# Protein abundance in CRISPR-edited human HL-60 clones with and without B56α [1-529 of 5297]

PPP2R5A encodes B56α, a regulatory subunit that directs the protein phosphatase 2A (PP2A) holoenzyme to particular substrates and acts as a tumour suppressor. HL-60 acute myeloid leukemia cells were edited with CRISPR-Cas9 to give a control clone and clones lacking B56α. All clones were profiled together as whole cells by label-free data-independent mass spectrometry.

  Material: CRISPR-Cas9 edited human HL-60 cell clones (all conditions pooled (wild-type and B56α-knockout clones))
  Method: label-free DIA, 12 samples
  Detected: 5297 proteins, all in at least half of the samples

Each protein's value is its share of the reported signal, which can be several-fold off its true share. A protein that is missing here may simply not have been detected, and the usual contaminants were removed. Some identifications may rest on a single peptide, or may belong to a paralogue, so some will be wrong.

gene	protein	amount (%)
EEF2	Elongation factor 2	1.6
HSP90AA1	Heat shock protein HSP 90-alpha	1.2
NCL	Nucleolin	1.2
HSPD1	60 kDa heat shock protein, mitochondrial	1.2
P4HB	Protein disulfide-isomerase	1.2
HSP90AB1	Heat shock protein HSP 90-beta	1.1
HSPA5	Endoplasmic reticulum chaperone BiP	1.1
ATP5F1B	ATP synthase F(1) complex subunit beta, mitochondrial	1
MIF	Macrophage migration inhibitory factor	1
CALR	Calreticulin	1
TMSB4X	Thymosin beta-4	0.99
PFN1	Profilin-1	0.94
LCP1	Plastin-2	0.91
ENO1	Alpha-enolase	0.89
LDHB	L-lactate dehydrogenase B chain	0.82
RAN	GTP-binding nuclear protein Ran	0.76
FASN	Fatty acid synthase	0.75
HNRNPM	Heterogeneous nuclear ribonucleoprotein M	0.74
TRAP1	Heat shock protein 75 kDa, mitochondrial	0.7
H4C1	Histone H4	0.66
HSPE1	10 kDa heat shock protein, mitochondrial	0.66
RACK1	Small ribosomal subunit protein RACK1	0.65
MSN	Moesin	0.64
PDIA3	Protein disulfide-isomerase A3	0.63
TUBB	Tubulin beta chain	0.62
HSP90B1	Endoplasmin	0.6
CORO1A	Coronin-1A	0.58
PRDX1	Peroxiredoxin-1	0.57
FLNA	Filamin-A	0.54
VCP	Transitional endoplasmic reticulum ATPase	0.51
TKT	Transketolase	0.5
HSPA9	Stress-70 protein, mitochondrial	0.49
TCP1	T-complex protein 1 subunit alpha	0.48
PARP1	Poly [ADP-ribose] polymerase 1	0.46
PHGDH	D-3-phosphoglycerate dehydrogenase	0.46
PTMA	Prothymosin alpha	0.45
LRPPRC	Leucine-rich PPR motif-containing protein, mitochondrial	0.43
TLN1	Talin-1	0.43
RPS3A	Small ribosomal subunit protein eS1	0.43
RPLP2	Large ribosomal subunit protein P2	0.39
CLTC	Clathrin heavy chain 1	0.38
PPIB	Peptidyl-prolyl cis-trans isomerase B	0.37
RCC2	Protein RCC2	0.37
CAT	Catalase	0.36
DHX9	ATP-dependent RNA helicase A	0.36
CFL1	Cofilin-1	0.36
SND1	Staphylococcal nuclease domain-containing protein 1	0.34
PCNA	Proliferating cell nuclear antigen	0.33
TPI1	Triosephosphate isomerase	0.33
CLIC1	Chloride intracellular channel protein 1	0.33
IMPDH2	Inosine-5'-monophosphate dehydrogenase 2	0.31
PNP	Purine nucleoside phosphorylase	0.31
DYNC1H1	Cytoplasmic dynein 1 heavy chain 1	0.31
EPRS1	Bifunctional glutamate/proline--tRNA ligase	0.31
TUFM	Elongation factor Tu, mitochondrial	0.3
HSPA8	Heat shock cognate 71 kDa protein	0.29
RPS19	Small ribosomal subunit protein eS19	0.29
iRT		0.28
RPN1	Dolichyl-diphosphooligosaccharide--protein glycosyltransferase subunit 1	0.28
YBX1	Y-box-binding protein 1	0.27
XRCC5	X-ray repair cross-complementing protein 5	0.27
RPS14	Small ribosomal subunit protein uS11	0.27
RPS21	Small ribosomal subunit protein eS21	0.27
PARK7	Parkinson disease protein 7	0.27
RPS18	Small ribosomal subunit protein uS13	0.26
FKBP4	Peptidyl-prolyl cis-trans isomerase FKBP4	0.26
RPL30	Large ribosomal subunit protein eL30	0.26
HMGB1	High mobility group protein B1	0.26
MYH9	Myosin-9	0.26
PRDX6	Peroxiredoxin-6	0.25
HNRNPF	Heterogeneous nuclear ribonucleoprotein F	0.25
GEMIN6	Gem-associated protein 6	0.24
PDIA6	Protein disulfide-isomerase A6	0.24
ANXA1	Annexin A1	0.24
TFRC	Transferrin receptor protein 1	0.24
LMNB1	Lamin-B1	0.24
RANBP1	Ran-specific GTPase-activating protein	0.24
SRSF3	Serine/arginine-rich splicing factor 3	0.24
KHSRP	Far upstream element-binding protein 2	0.24
YARS1	Tyrosine--tRNA ligase, cytoplasmic	0.24
VIM	Vimentin	0.23
MTHFD1	C-1-tetrahydrofolate synthase, cytoplasmic	0.23
MCM2	DNA replication licensing factor MCM2	0.22
CAD	Multifunctional protein CAD	0.22
IARS1	Isoleucine--tRNA ligase, cytoplasmic	0.22
PSMA1	Proteasome subunit alpha type-1	0.22
SLC25A5	ADP/ATP translocase 2	0.22
PGD	6-phosphogluconate dehydrogenase, decarboxylating	0.22
RPS15A	Small ribosomal subunit protein uS8	0.21
PCBP1	Poly(rC)-binding protein 1	0.21
PTBP1	Polypyrimidine tract-binding protein 1	0.21
MCM5	DNA replication licensing factor MCM5	0.21
RPS28	Small ribosomal subunit protein eS28	0.21
PRDX3	Thioredoxin-dependent peroxide reductase, mitochondrial	0.21
MCM6	DNA replication licensing factor MCM6	0.21
RPS4X	Small ribosomal subunit protein eS4, X isoform	0.21
ARHGDIB	Rho GDP-dissociation inhibitor 2	0.21
TPP2	Tripeptidyl-peptidase 2	0.2
GAPDH	Glyceraldehyde-3-phosphate dehydrogenase	0.2
ALDOA	Fructose-bisphosphate aldolase A	0.2
NARS1	Asparagine--tRNA ligase, cytoplasmic	0.2
PDIA4	Protein disulfide-isomerase A4	0.19
PRPF8	Pre-mRNA-processing-splicing factor 8	0.19
NUDC	Nuclear migration protein nudC	0.19
RPS7	Small ribosomal subunit protein eS7	0.19
MCM4	DNA replication licensing factor MCM4	0.19
RPS20	Small ribosomal subunit protein uS10	0.18
EIF4A3	Eukaryotic initiation factor 4A-III	0.18
CALM1/CALM2/CALM3	Calmodulin-1	0.18
VARS1	Valine--tRNA ligase	0.18
SF3B2	Splicing factor 3B subunit 2	0.18
RPS16	Small ribosomal subunit protein uS9	0.18
FABP5	Fatty acid-binding protein 5	0.17
RPS2	Small ribosomal subunit protein uS5	0.17
PPA1	Inorganic pyrophosphatase	0.17
EEF1B2	Elongation factor 1-beta	0.17
RPS12	Small ribosomal subunit protein eS12	0.17
HMGB3	High mobility group protein B3	0.17
PRPF19	Pre-mRNA-processing factor 19	0.16
ARHGDIA	Rho GDP-dissociation inhibitor 1	0.16
G3BP1	Ras GTPase-activating protein-binding protein 1	0.16
HMGB2	High mobility group protein B2	0.16
RPL12	Large ribosomal subunit protein uL11	0.16
SUPT16H	FACT complex subunit SPT16	0.16
ACTR3	Actin-related protein 3	0.16
GCN1	Stalled ribosome sensor GCN1	0.16
DHX15	ATP-dependent RNA helicase DHX15	0.16
PEBP1	Phosphatidylethanolamine-binding protein 1	0.15
SSRP1	FACT complex subunit SSRP1	0.15
RPS8	Small ribosomal subunit protein eS8	0.15
SF3B1	Splicing factor 3B subunit 1	0.15
ERP29	Endoplasmic reticulum resident protein 29	0.15
APEX1	DNA repair nuclease/redox regulator APEX1	0.15
RPS25	Small ribosomal subunit protein eS25	0.15
ARHGEF2	Rho guanine nucleotide exchange factor 2	0.15
RPL22	Large ribosomal subunit protein eL22	0.15
SNRNP200	U5 small nuclear ribonucleoprotein 200 kDa helicase	0.15
RPL23	Large ribosomal subunit protein uL14	0.14
PGAM1	Phosphoglycerate mutase 1	0.14
PRKCSH	Glucosidase 2 subunit beta	0.14
MYL6	Myosin light polypeptide 6	0.14
ATP5PO	ATP synthase peripheral stalk subunit OSCP, mitochondrial	0.14
EPX	Eosinophil peroxidase	0.14
ESD	S-formylglutathione hydrolase	0.14
RPS13	Small ribosomal subunit protein uS15	0.14
RAB7A	Ras-related protein Rab-7a	0.14
RPS9	Small ribosomal subunit protein uS4	0.14
RPL38	Large ribosomal subunit protein eL38	0.14
IQGAP1	Ras GTPase-activating-like protein IQGAP1	0.13
SRSF7	Serine/arginine-rich splicing factor 7	0.13
SSB	Lupus La protein	0.13
VDAC1	Non-selective voltage-gated ion channel VDAC1	0.13
SNRPD3	Small nuclear ribonucleoprotein Sm D3	0.13
RTCB	RNA-splicing ligase RtcB homolog	0.13
ILF2	Interleukin enhancer-binding factor 2	0.13
EIF3B	Eukaryotic translation initiation factor 3 subunit B	0.13
ENO3	Beta-enolase	0.13
HNRNPH1	Heterogeneous nuclear ribonucleoprotein H	0.13
PSMC6	26S proteasome regulatory subunit 10B	0.13
RPS6	Small ribosomal subunit protein eS6	0.13
FBL	rRNA 2'-O-methyltransferase fibrillarin	0.13
NACA	Nascent polypeptide-associated complex subunit alpha, muscle-specific form	0.13
RPL5	Large ribosomal subunit protein uL18	0.13
RPLP1	Large ribosomal subunit protein P1	0.12
RAC2	Ras-related C3 botulinum toxin substrate 2	0.12
HADHA	Trifunctional enzyme subunit alpha, mitochondrial	0.12
MDH2	Malate dehydrogenase, mitochondrial	0.12
HMGCS1	Hydroxymethylglutaryl-CoA synthase, cytoplasmic	0.12
RPS17	Small ribosomal subunit protein eS17	0.12
PYGL	Glycogen phosphorylase, liver form	0.12
ARPC2	Actin-related protein 2/3 complex subunit 2	0.12
CLC	Galectin-10	0.12
ANXA5	Annexin A5	0.12
ACO2	Aconitate hydratase, mitochondrial	0.12
HSPA4	Heat shock 70 kDa protein 4	0.12
RPS5	Small ribosomal subunit protein uS7	0.12
PHB1	Prohibitin 1	0.12
KPNA2	Importin subunit alpha-1	0.12
ANP32B	Acidic leucine-rich nuclear phosphoprotein 32 family member B	0.12
RPS11	Small ribosomal subunit protein uS17	0.12
RPL10A	Large ribosomal subunit protein uL1	0.11
TTLL12	Tubulin--tyrosine ligase-like protein 12	0.11
EIF2S1	Eukaryotic translation initiation factor 2 subunit 1	0.11
FERMT3	Fermitin family homolog 3	0.11
SRM	Spermidine synthase	0.11
RNPEP	Aminopeptidase B	0.11
RPS10	Small ribosomal subunit protein eS10	0.11
CS	Citrate synthase, mitochondrial	0.11
LMAN1	Protein ERGIC-53	0.11
EIF3E	Eukaryotic translation initiation factor 3 subunit E	0.11
FH	Fumarate hydratase, mitochondrial	0.11
SMC1A	Structural maintenance of chromosomes protein 1A	0.1
BUB3	Mitotic checkpoint protein BUB3	0.1
CAPZA1	F-actin-capping protein subunit alpha-1	0.1
ALDH18A1	Delta-1-pyrroline-5-carboxylate synthase	0.1
SLC25A3	Solute carrier family 25 member 3	0.1
RNH1	Ribonuclease inhibitor	0.1
PSMC3	26S proteasome regulatory subunit 6A	0.099
EEF1G	Elongation factor 1-gamma	0.099
YWHAG	14-3-3 protein gamma	0.099
SMC3	Structural maintenance of chromosomes protein 3	0.097
XPO1	Exportin-1	0.097
LRRC59	Leucine-rich repeat-containing protein 59	0.096
GART	Trifunctional purine biosynthetic protein adenosine-3	0.096
EZR	Ezrin	0.095
HNRNPUL2	Heterogeneous nuclear ribonucleoprotein U-like protein 2	0.095
UPF1	Regulator of nonsense transcripts 1	0.095
RANGAP1	Ran GTPase-activating protein 1	0.094
NAMPT	Nicotinamide phosphoribosyltransferase	0.093
PSMA3	Proteasome subunit alpha type-3	0.092
AHNAK	Neuroblast differentiation-associated protein AHNAK	0.092
MATR3	Matrin-3	0.091
EIF3I	Eukaryotic translation initiation factor 3 subunit I	0.09
SF3A3	Splicing factor 3A subunit 3	0.09
HADHB	Trifunctional enzyme subunit beta, mitochondrial	0.089
PSMB1	Proteasome subunit beta type-1	0.089
TXNL1	Thioredoxin-like protein 1	0.089
DDB1	DNA damage-binding protein 1	0.088
UGGT1	UDP-glucose:glycoprotein glucosyltransferase 1	0.088
CCT4	T-complex protein 1 subunit delta	0.087
EIF3F	Eukaryotic translation initiation factor 3 subunit F	0.087
CAPRIN1	Caprin-1	0.087
ERH	Enhancer of rudimentary homolog	0.087
HPRT1	Hypoxanthine-guanine phosphoribosyltransferase	0.086
KPNB1	Importin subunit beta-1	0.086
YWHAH	14-3-3 protein eta	0.085
CDC5L	Cell division cycle 5-like protein	0.085
MYL12B/MYL12A	Myosin regulatory light chain 12B	0.084
PFAS	Phosphoribosylformylglycinamidine synthase	0.084
IPO4	Importin-4	0.084
ALYREF	THO complex subunit 4	0.083
ARPC3	Actin-related protein 2/3 complex subunit 3	0.083
SNU13	NHP2-like protein 1	0.083
GTF2I	General transcription factor II-I	0.081
TPR	Nucleoprotein TPR	0.081
ABCE1	ATP-binding cassette sub-family E member 1	0.08
TOP1	DNA topoisomerase 1	0.08
PPP2R1A	Serine/threonine-protein phosphatase 2A 65 kDa regulatory subunit A alpha isoform	0.08
CANX	Calnexin	0.08
DDX46	Probable ATP-dependent RNA helicase DDX46	0.08
ARPC1B	Actin-related protein 2/3 complex subunit 1B	0.079
APEH	Acylamino-acid-releasing enzyme	0.079
PSMB2	Proteasome subunit beta type-2	0.078
HUWE1	E3 ubiquitin-protein ligase HUWE1	0.077
RPL9	Large ribosomal subunit protein uL6	0.077
THRAP3	Thyroid hormone receptor-associated protein 3	0.076
ECH1	Delta(3,5)-Delta(2,4)-dienoyl-CoA isomerase, mitochondrial	0.076
RBM14	RNA-binding protein 14	0.076
ADSS2	Adenylosuccinate synthetase isozyme 2	0.075
COPB1	Coatomer subunit beta	0.075
RPL27	Large ribosomal subunit protein eL27	0.075
NOP56	Nucleolar protein 56	0.074
RPL35A	Large ribosomal subunit protein eL33	0.074
CCT5	T-complex protein 1 subunit epsilon	0.073
RPSA	Small ribosomal subunit protein uS2	0.072
UQCRC2	Cytochrome b-c1 complex subunit 2, mitochondrial	0.072
LRRC47	Leucine-rich repeat-containing protein 47	0.072
DDX39B	Spliceosome RNA helicase DDX39B	0.072
HSPA4L	Heat shock 70 kDa protein 4L	0.072
RPL3	Large ribosomal subunit protein uL3	0.071
PSME2	Proteasome activator complex subunit 2	0.071
RRM1	Ribonucleoside-diphosphate reductase large subunit	0.071
RPL23A	Large ribosomal subunit protein uL23	0.071
LBR	Delta(14)-sterol reductase LBR	0.071
FKBP1A	Peptidyl-prolyl cis-trans isomerase FKBP1A	0.07
U2AF2	Splicing factor U2AF 65 kDa subunit	0.07
CPSF6	Cleavage and polyadenylation specificity factor subunit 6	0.07
TOP2A	DNA topoisomerase 2-alpha	0.069
AKR1A1	Aldo-keto reductase family 1 member A1	0.069
AHCY	Adenosylhomocysteinase	0.069
ACADM	Medium-chain specific acyl-CoA dehydrogenase, mitochondrial	0.068
RPL7	Large ribosomal subunit protein uL30	0.068
NNT	NAD(P) transhydrogenase, mitochondrial	0.068
ANP32A	Acidic leucine-rich nuclear phosphoprotein 32 family member A	0.067
SUB1	Activated RNA polymerase II transcriptional coactivator p15	0.067
PFDN2	Prefoldin subunit 2	0.067
YWHAE	14-3-3 protein epsilon	0.067
MAPRE1	Microtubule-associated protein RP/EB family member 1	0.066
EIF5B	Eukaryotic translation initiation factor 5B	0.066
MRTO4	mRNA turnover protein 4 homolog	0.066
SRRM2	Serine/arginine repetitive matrix protein 2	0.065
SNRPGP15/SNRPG	Putative small nuclear ribonucleoprotein G-like protein 15	0.065
PSMD14	26S proteasome non-ATPase regulatory subunit 14	0.064
HCLS1	Hematopoietic lineage cell-specific protein	0.064
RPL10	Large ribosomal subunit protein uL16	0.063
VPS35	Vacuolar protein sorting-associated protein 35	0.063
ALDOC	Fructose-bisphosphate aldolase C	0.063
COPB2	Coatomer subunit beta'	0.063
YWHAZ	14-3-3 protein zeta/delta	0.063
RPL14	Large ribosomal subunit protein eL14	0.063
RALY	RNA-binding protein Raly	0.063
UBE2L3	Ubiquitin-conjugating enzyme E2 L3	0.062
XRN2	5'-3' exoribonuclease 2	0.062
TCERG1	Transcription elongation regulator 1	0.062
SNRPE	Small nuclear ribonucleoprotein E	0.062
SNRPD2	Small nuclear ribonucleoprotein Sm D2	0.062
BLMH	Bleomycin hydrolase	0.062
MDN1	Midasin	0.062
BANF1	Barrier-to-autointegration factor	0.061
RNPS1	RNA-binding protein with serine-rich domain 1	0.061
RPL27A	Large ribosomal subunit protein uL15	0.061
PSMA5	Proteasome subunit alpha type-5	0.061
SF3B3	Splicing factor 3B subunit 3	0.061
GTF2B	Transcription initiation factor IIB	0.061
ACAT1	Acetyl-CoA acetyltransferase, mitochondrial	0.061
CTSD	Cathepsin D	0.06
SNRPA1	U2 small nuclear ribonucleoprotein A'	0.06
HNRNPA2B1	Heterogeneous nuclear ribonucleoproteins A2/B1	0.06
COX4I1	Cytochrome c oxidase subunit 4 isoform 1, mitochondrial	0.06
EIF2S2	Eukaryotic translation initiation factor 2 subunit 2	0.06
PSMA2	Proteasome subunit alpha type-2	0.06
ABRACL	Costars family protein ABRACL	0.06
EIF4H	Eukaryotic translation initiation factor 4H	0.06
CBX3	Chromobox protein homolog 3	0.059
ATP6V1A	V-type proton ATPase catalytic subunit A	0.059
COMT	Catechol O-methyltransferase	0.059
COTL1	Coactosin-like protein	0.059
HYOU1	Hypoxia up-regulated protein 1	0.059
PNN	Pinin	0.059
CHD4	Chromodomain-helicase-DNA-binding protein 4	0.058
YWHAQ	14-3-3 protein theta	0.058
LMNB2	Lamin-B2	0.057
NOP58	Nucleolar protein 58	0.057
CNPY2	Protein canopy homolog 2	0.057
GLRX3	Glutaredoxin-3	0.057
VAT1	Synaptic vesicle membrane protein VAT-1 homolog	0.056
RBBP4	Histone-binding protein RBBP4	0.056
CLNS1A	Methylosome subunit pICln	0.056
NAP1L1	Nucleosome assembly protein 1-like 1	0.055
EIF3D	Eukaryotic translation initiation factor 3 subunit D	0.055
RANBP2	E3 SUMO-protein ligase RanBP2	0.055
HSPA1L	Heat shock 70 kDa protein 1-like	0.055
USP5	Ubiquitin carboxyl-terminal hydrolase 5	0.055
SRSF6	Serine/arginine-rich splicing factor 6	0.055
TMSB10	Thymosin beta-10	0.054
SRSF9	Serine/arginine-rich splicing factor 9	0.054
ERO1A	ERO1-like protein alpha	0.054
HNRNPA3	Heterogeneous nuclear ribonucleoprotein A3	0.054
CDC37	Hsp90 co-chaperone Cdc37	0.053
NUDT21	Cleavage and polyadenylation specificity factor subunit 5	0.053
GEMIN5	Gem-associated protein 5	0.053
MTREX	Exosome RNA helicase MTR4	0.053
DDX23	Probable ATP-dependent RNA helicase DDX23	0.052
HINT1	Adenosine 5'-monophosphoramidase HINT1	0.052
GLO1	Lactoylglutathione lyase	0.052
PSMA4	Proteasome subunit alpha type-4	0.052
EIF3G	Eukaryotic translation initiation factor 3 subunit G	0.052
DEK	Protein DEK	0.052
PPM1G	Protein phosphatase 1G	0.051
U2SURP	U2 snRNP-associated SURP motif-containing protein	0.051
SNRPA	U1 small nuclear ribonucleoprotein A	0.051
SFXN1	Sideroflexin-1	0.051
POLR2B	DNA-directed RNA polymerase II subunit RPB2	0.051
SARNP	SAP domain-containing ribonucleoprotein	0.051
DDX6	Probable ATP-dependent RNA helicase DDX6	0.051
TMX1	Thioredoxin-related transmembrane protein 1	0.051
SOD1	Superoxide dismutase [Cu-Zn]	0.051
COX5A	Cytochrome c oxidase subunit 5A, mitochondrial	0.05
NEDD8	Ubiquitin-like protein NEDD8	0.05
RPL4	Large ribosomal subunit protein uL4	0.05
EIF6	Eukaryotic translation initiation factor 6	0.05
UQCRC1	Cytochrome b-c1 complex subunit 1, mitochondrial	0.05
STRAP	Serine-threonine kinase receptor-associated protein	0.05
ANXA11	Annexin A11	0.05
POLD1	DNA polymerase delta catalytic subunit	0.05
SFPQ	Splicing factor, proline- and glutamine-rich	0.049
TUBB4B	Tubulin beta-4B chain	0.049
LMAN2	Vesicular integral-membrane protein VIP36	0.049
RTRAF	RNA transcription, translation and transport factor protein	0.049
H1-5	Histone H1.5	0.049
VAMP8	Vesicle-associated membrane protein 8	0.049
COASY	Bifunctional coenzyme A synthase	0.049
AFG3L2	Mitochondrial inner membrane m-AAA protease component AFG3L2	0.048
SMARCA5	SWI/SNF-related matrix-associated actin-dependent regulator of chromatin subfamily A member 5	0.048
DDX18	ATP-dependent RNA helicase DDX18	0.048
RNASET2	Ribonuclease T2	0.047
SNRPF	Small nuclear ribonucleoprotein F	0.047
FKBP3	Peptidyl-prolyl cis-trans isomerase FKBP3	0.047
MAT2A	S-adenosylmethionine synthase isoform type-2	0.047
MT-CO2	Cytochrome c oxidase subunit 2	0.047
SSBP1	Single-stranded DNA-binding protein, mitochondrial	0.047
IPO7	Importin-7	0.046
SORD	Sorbitol dehydrogenase	0.046
CRKL	Crk-like protein	0.046
SEPTIN7	Septin-7	0.046
AIP	AH receptor-interacting protein	0.046
VASP	Vasodilator-stimulated phosphoprotein	0.046
C1QBP	Complement component 1 Q subcomponent-binding protein, mitochondrial	0.046
RPL21	Large ribosomal subunit protein eL21	0.046
SRP14	Signal recognition particle 14 kDa protein	0.045
FUS	RNA-binding protein FUS	0.045
VPS4B	Vacuolar protein sorting-associated protein 4B	0.045
SEPTIN2	Septin-2	0.045
LAP3	Cytosol aminopeptidase	0.045
UBTF	Nucleolar transcription factor 1	0.045
POLR2A	DNA-directed RNA polymerase II subunit RPB1	0.045
SMARCC1	SWI/SNF complex subunit SMARCC1	0.045
HADH	Hydroxyacyl-coenzyme A dehydrogenase, mitochondrial	0.045
RPL36	Large ribosomal subunit protein eL36	0.045
GNL3	Guanine nucleotide-binding protein-like 3	0.045
PDCD11	Protein RRP5 homolog	0.045
DAZAP1	DAZ-associated protein 1	0.045
EIF2B2	Translation initiation factor eIF2B subunit beta	0.044
ERP44	Endoplasmic reticulum resident protein 44	0.044
ECPAS	Proteasome adapter and scaffold protein ECM29	0.044
RPL7A	Large ribosomal subunit protein eL8	0.044
TOP2B	DNA topoisomerase 2-beta	0.044
PAK2	Serine/threonine-protein kinase PAK 2	0.044
DLAT	Dihydrolipoyllysine-residue acetyltransferase component of pyruvate dehydrogenase complex, mitochondrial	0.043
PRDX4	Peroxiredoxin-4	0.043
HEATR1	HEAT repeat-containing protein 1	0.043
UBE2N	Ubiquitin-conjugating enzyme E2 N	0.043
VCL	Vinculin	0.043
TXNDC12	Thioredoxin domain-containing protein 12	0.043
MYBBP1A	Myb-binding protein 1A	0.043
KIF5B	Kinesin-1 heavy chain	0.043
SNRPD1	Small nuclear ribonucleoprotein Sm D1	0.042
LAMP2	Lysosome-associated membrane glycoprotein 2	0.042
RHOA	Transforming protein RhoA	0.042
SARS1	Serine--tRNA ligase, cytoplasmic	0.042
RPL18A	Large ribosomal subunit protein eL20	0.042
SSR4	Translocon-associated protein subunit delta	0.042
EIF5	Eukaryotic translation initiation factor 5	0.042
DOCK2	Dedicator of cytokinesis protein 2	0.042
RPA3	Replication protein A 14 kDa subunit	0.042
TOMM70	Mitochondrial import receptor subunit TOM70	0.042
PSMB6	Proteasome subunit beta type-6	0.042
CSK	Tyrosine-protein kinase CSK	0.042
IK	Protein Red	0.041
EIF4A1	Eukaryotic initiation factor 4A-I	0.041
ANXA7	Annexin A7	0.041
USO1	General vesicular transport factor p115	0.041
PGK1	Phosphoglycerate kinase 1	0.041
ATP5PB	ATP synthase peripheral stalk subunit b, mitochondrial	0.041
NCBP1	Nuclear cap-binding protein subunit 1	0.041
UBE2I	SUMO-conjugating enzyme UBC9	0.041
ABCF2	ATP-binding cassette sub-family F member 2	0.041
IGF2R	Cation-independent mannose-6-phosphate receptor	0.041
ITGB2	Integrin beta-2	0.041
YEATS4	YEATS domain-containing protein 4	0.04
IARS2	Isoleucine--tRNA ligase, mitochondrial	0.04
DCTPP1	dCTP pyrophosphatase 1	0.04
SMU1	WD40 repeat-containing protein SMU1	0.04
CORO1C	Coronin-1C	0.04
ADH5	Alcohol dehydrogenase class-3	0.04
PNPT1	Polyribonucleotide nucleotidyltransferase 1, mitochondrial	0.04
AGPS	Alkyldihydroxyacetonephosphate synthase, peroxisomal	0.04
UHRF1	E3 ubiquitin-protein ligase UHRF1	0.04
XPOT	Exportin-T	0.04
MTPN	Myotrophin	0.039
LGALS1	Galectin-1	0.039
TWF2	Twinfilin-2	0.039
CCT8	T-complex protein 1 subunit theta	0.039
DDX50	ATP-dependent RNA helicase DDX50	0.039
NDUFAF2	NADH dehydrogenase [ubiquinone] 1 alpha subcomplex assembly factor 2	0.039
PMPCB	Mitochondrial-processing peptidase subunit beta	0.039
MARS1	Methionine--tRNA ligase, cytoplasmic	0.039
RPA1	Replication protein A 70 kDa DNA-binding subunit	0.039
NPM3	Nucleoplasmin-3	0.039
RPS15	Small ribosomal subunit protein uS19	0.039
RPS24	Small ribosomal subunit protein eS24	0.038
SGTA	Small glutamine-rich tetratricopeptide repeat-containing protein alpha	0.038
TXNDC17	Thioredoxin domain-containing protein 17	0.038
DNAJC3	DnaJ homolog subfamily C member 3	0.038
CLUH	Clustered mitochondria protein homolog	0.038
LSM3	U6 snRNA-associated Sm-like protein LSm3	0.038
DCTN2	Dynactin subunit 2	0.038
TBL3	Transducin beta-like protein 3	0.038
SF3A2	Splicing factor 3A subunit 2	0.038
FUBP3	Far upstream element-binding protein 3	0.038
CLPX	ATP-dependent clpX-like chaperone, mitochondrial	0.038
S100A4	Protein S100-A4	0.037
RAB14	Ras-related protein Rab-14	0.037
SH3BGRL	Adapter SH3BGRL	0.037
PGLS	6-phosphogluconolactonase	0.037
PSMB3	Proteasome subunit beta type-3	0.037
PSMD7	26S proteasome non-ATPase regulatory subunit 7	0.037
EBNA1BP2	Probable rRNA-processing protein EBP2	0.037
PRPF4	U4/U6 small nuclear ribonucleoprotein Prp4	0.037
XPO5	Exportin-5	0.037
HK2	Hexokinase-2	0.037
DNAJC8	DnaJ homolog subfamily C member 8	0.037
TMPO	Lamina-associated polypeptide 2, isoform alpha	0.037
XRCC6	X-ray repair cross-complementing protein 6	0.037
ECHS1	Enoyl-CoA hydratase, mitochondrial	0.037
PHB2	Prohibitin-2	0.036
NUTF2	Nuclear transport factor 2	0.036
RPL6	Large ribosomal subunit protein eL6	0.036
DNAJA2	DnaJ homolog subfamily A member 2	0.036
USP10	Ubiquitin carboxyl-terminal hydrolase 10	0.036
RUVBL2	RuvB-like 2	0.036
WDR36	WD repeat-containing protein 36	0.036
UCHL3	Ubiquitin carboxyl-terminal hydrolase isozyme L3	0.036
RBM12	RNA-binding protein 12	0.036
COX6B1	Cytochrome c oxidase subunit 6B1	0.036
VRK1	Serine/threonine-protein kinase VRK1	0.035
LAMP1	Lysosome-associated membrane glycoprotein 1	0.035
NUP210	Nuclear pore membrane glycoprotein 210	0.035
GRK2	Beta-adrenergic receptor kinase 1	0.035
LCP2	Lymphocyte cytosolic protein 2	0.035
ADRM1	Proteasomal ubiquitin receptor ADRM1	0.035
SEC24C	Protein transport protein Sec24C	0.035
PAFAH1B3	Platelet-activating factor acetylhydrolase IB subunit alpha1	0.035
IGF2BP1	Insulin-like growth factor 2 mRNA-binding protein 1	0.035
RNASE2	Non-secretory ribonuclease	0.035
SRI	Sorcin	0.034
RUVBL1	RuvB-like 1	0.034
TMEM33	Transmembrane protein 33	0.034
PTPRC	Receptor-type tyrosine-protein phosphatase C	0.034
TUBA4A	Tubulin alpha-4A chain	0.034
PFDN6	Prefoldin subunit 6	0.034
SLIRP	SRA stem-loop-interacting RNA-binding protein, mitochondrial	0.034
CCAR1	Cell division cycle and apoptosis regulator protein 1	0.034
ARHGAP4	Rho GTPase-activating protein 4	0.034
NAPA	Alpha-soluble NSF attachment protein	0.034
DRG1	Developmentally-regulated GTP-binding protein 1	0.033
RPL32	Large ribosomal subunit protein eL32	0.033
TIMM44	Mitochondrial import inner membrane translocase subunit TIM44	0.033
PRG2	Bone marrow proteoglycan	0.033
PSMA6	Proteasome subunit alpha type-6	0.033
COX5B	Cytochrome c oxidase subunit 5B, mitochondrial	0.033
ATP5MG	ATP synthase F(0) complex subunit g, mitochondrial	0.033
EIF4E	Eukaryotic translation initiation factor 4E	0.033
MOGS	Mannosyl-oligosaccharide glucosidase	0.033
BZW2	eIF5-mimic protein 1	0.033
RAE1	mRNA export factor RAE1	0.033
PAPSS1	Bifunctional 3'-phosphoadenosine 5'-phosphosulfate synthase 1	0.033
PGM2	Phosphopentomutase	0.033
SEC22B	Vesicle-trafficking protein SEC22b	0.033

Elongation factor 2, chaperones and glycolytic enzymes are among the most abundant proteins, together with leukocyte actin regulators such as plastin-2 and coronin-1A. The 12 samples are repeat cultures of three clones (one wild-type and two lacking B56α) pooled together, so abundances average over both genotypes.